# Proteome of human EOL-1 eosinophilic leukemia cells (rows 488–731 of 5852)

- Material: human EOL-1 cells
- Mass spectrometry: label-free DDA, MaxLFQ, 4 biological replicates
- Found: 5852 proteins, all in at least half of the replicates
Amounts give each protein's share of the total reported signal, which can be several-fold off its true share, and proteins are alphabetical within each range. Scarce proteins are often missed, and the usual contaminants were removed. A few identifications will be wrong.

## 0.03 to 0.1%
- ACADVL
- ACIN1
- ADAR
- ADH5
- ADK
- AHSA1
- AKR7A2
- ALDH18A1
- ALYREF
- AP2A1
- API5
- ARHGEF2
- ARPC5
- ATAD3A
- ATP2A2
- ATP5PB
- ATP5PD
- ATP6V1B2
- B2M
- BZW1
- BZW2
- CAPRIN1
- CBR1
- CBX3
- CDC37
- CKAP5
- CLTA
- CNDP2
- CNOT1
- COLGALT1
- COPB2
- COPG1
- COX5A
- COX5B
- CSTB
- CTSC
- CYC1
- DBNL
- DDX46
- DDX6
- DECR1
- DEK
- DKC1
- DLD
- DNM1L
- DNM2
- DPP3
- DTYMK
- ECPAS
- EIF2S1
- EIF2S2
- EIF3D
- EIF3H
- EIF3J
- EIF3M
- EIF4A3
- EIF4B
- EIF4E
- EIF4H
- EIF5
- EPB41L2
- ERH
- ESD
- ESYT1
- FARSB
- G3BP2
- GATD3
- GLO1
- GMFG
- GOT2
- GRK2
- GRPEL1
- GSN
- GSPT1
- H2AC11/H2AC14/H2AC12/…
- H3-3A
- H3-7
- HCFC1
- HDLBP
- HEATR1
- HINT1
- HLA-DRA
- HNRNPH3
- HP1BP3
- HSD17B4
- IDH1
- IDH3A
- INPP5D
- IPO4
- IQGAP2
- IRF2BP2
- KIF5B
- KTN1
- LBR
- LETM1
- LMAN2
- LRRFIP1
- LTA4H
- LYAR
- MACF1
- METAP1
- MSH6
- MTA2
- MTDH
- MTPN
- MYL12A
- MYO1F
- NACA
- NARS1
- NAT10
- NDUFS3
- NHERF1
- NOP58
- NUDT21
- NUDT5
- NUP210
- NUP93
- NUTF2
- PDCD11
- PDCD4
- PFAS
- PFKL
- PGLS
- PM20D2
- PNN
- PPA2
- PRDX4
- PREP
- PRMT1
- PSIP1
- PSMA3
- PSMA7
- PSMB1
- PSMC1
- PSMC2
- PSMC3
- PSMC5
- PSMC6
- PSMD13
- PSMD3
- PSMD6
- PSMD7
- PSPC1
- PTPRC
- RAB10
- RAB1A
- RAB7A
- RAB8A
- RAD50
- RALY
- RANGAP1
- RAVER1
- RBM14
- RBM39
- RNPEP
- RPL27
- RPL29
- RPL30
- RPL35A
- RPS27
- RPS28
- RSL1D1
- RTCB
- S100A4
- SCP2
- SDHA
- SEC31A
- SEPTIN2
- SF3A3
- SH3BGRL3
- SKP1
- SLC3A2
- SMARCA5
- SMARCC1
- SNRNP70
- SNRPD2
- SNU13
- SOD2
- SRM
- SRP9
- SRSF2
- ST13/ST13P5
- STT3A
- SUB1
- TBCA
- TCOF1
- TMSB10
- TNPO1
- TOMM70
- TOP2A
- TRA2B
- TRAP1
- TRIM25
- TSN
- TTLL12
- UBA6
- UBR4
- UGGT1
- UHRF1
- USO1
- USP5
- USP7
- VAPA
- WARS1
- ZC3HAV1
- ZYX

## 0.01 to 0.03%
- ANP32E
- ARPC3
- BUB3
- CDC5L
- CLASP2
- COMMD2
- DOCK8
- EIF3K
- FERMT3
- FKBP3
- FLII
- FMNL1
- GRN
- HSP90AB2P
- LARP1
- MAPRE1
- MTREX
- NAP1L4
- NSF
- NUCB2
- PRRC2C
- PSAP
- PSME3
- RAD23B
- RBM3
- RCC1
- RPL22
- RRBP1
- RRM1
- SEPTIN7
- SMARCA4
- SMARCC2
- SNRPA
- SP100
- TCERG1
- TIMM44
- U2AF1
- XPO5